== Apis mellifera Dolichyl-diphosphooligosaccharide--protein glycosyltransferase subunit 1 (Rpn1) ==

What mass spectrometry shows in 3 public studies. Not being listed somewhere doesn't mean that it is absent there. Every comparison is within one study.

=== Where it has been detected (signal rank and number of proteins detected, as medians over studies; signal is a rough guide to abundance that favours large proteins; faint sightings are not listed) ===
- sperm; #260 of 3400 (1 study)
- venom; #140 of 450 (1 study)
- whole body; #800 of 1700 (1 study)